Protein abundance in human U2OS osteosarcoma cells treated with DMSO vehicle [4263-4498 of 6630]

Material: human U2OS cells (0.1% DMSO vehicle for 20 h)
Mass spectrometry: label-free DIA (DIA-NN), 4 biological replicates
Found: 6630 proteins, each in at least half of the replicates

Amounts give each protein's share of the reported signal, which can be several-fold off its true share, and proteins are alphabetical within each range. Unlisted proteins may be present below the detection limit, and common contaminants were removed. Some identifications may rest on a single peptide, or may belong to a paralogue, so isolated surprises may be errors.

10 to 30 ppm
ABT1
ACSF2
ACTR5
AKT1
AKT3
AKTIP
ALG8
AMIGO2
APLP2
ARFGEF1
ARHGAP18
ARHGAP21
ARID4A
ARK2N
ARL6IP6
ARNT
ASF1B
ATG13
ATXN1L
AURKAIP1
BET1
BNIP3L
BORCS7
BRCA1
BRIP1
BRMS1
BSDC1
C1GALT1
C1orf174
CAMSAP1
CAPN5
CASP6
CBL
CBLL1
CCDC97
CCN1
CCN2
CD34
CD82
CDC23
CDIPT
CDK12
CDK14
CHML
CHST14
CIC
COA6
COG4
COIL
COL3A1
COMTD1
CSNK1E
CST3
CTCF
CUL7
CYTH3
DCAF7
DCP1A
DIMT1
DNAJC11
DNMBP
DSCC1
EFNB1
EFR3A
EHMT1
EIF1AD
EIF4ENIF1
ELOVL1
ENC1
EP400
EPHB4
ERC2
ERCC3
EYA3
FAM111A
FAM83G
FBN2
FBXO17
FHIP2A
FKBP14
FKBP7
FNDC3B
FUCA1
GADD45GIP1
GAK
GALNS
GATB
GEMIN2
GGA2
GGNBP2
GLYR1
GNPAT
GPATCH8
GPN3
GSK3A
GSKIP
HDDC3
HECTD3
HPSE
INTS3
IPO13
IRF9
ISCU
KDM5C
KDSR
KIAA1671
KIF18B
KIF7
KLF16
LGMN
LOX
LRCH4
LRSAM1
LYSMD2
MAN1B1
MAP3K7
MBNL1
MBNL2
MEA1
MED14
MED30
MELTF
MFN1
MICU2
MIER1
MRPL20
MRTFB
MSH3
MT1F
MTFP1
MTMR2
MYO19
MZT2B
NEDD4
NOP53
NOTCH2
NR2F2
NSD2
NSMCE2
NSUN4
NUDT10
NUPR1
PCCA
PHKB
PHKG2
PIR
PISD
PLEKHM2
PLEKHO2
PNO1
PNPLA6
POLR2G
POTEJ
PPP3CB
PRC1
PRKACA
PRKCD
PTPRG
PTTG1IP
PUM2
PUM3
PYGO2
RAB12
RAB33B
RBM12B
RBM27
RBMXL1
RELCH
RIOX2
RIPOR1
RNF214
RPF2
RPS6KA4
RUNX1
RXRA
SCAF4
SCLY
SCO2
SCRN2
SETDB1
SHARPIN
SLC11A2
SLC35A2
SLC39A11
SMAP2
SMARCAL1
SMG6
SNX17
SOWAHC
SPINDOC
SSH3
STEEP1
STXBP6
TAF12
TAF2
TAF6
TBC1D10A
TBPL1
TFE3
THOC5
THOC6
TLE5
TMA16
TMBIM1
TMEM87A
TPBG
TRADD
TRAPPC1
TRAPPC11
TRAPPC6B
TRIM65
TRRAP
TSC22D4
TSR3
UAP1L1
UBP1
UGT8
UNC119B
USE1
USP48
VGF
VPS51
WASF1
WASHC3
WDR26
WDR43
WDR48
WDR6
YIF1A
ZCRB1
ZFAND1
ZFYVE16
ZMYND8
ZNF316
ZNF787
ZNHIT2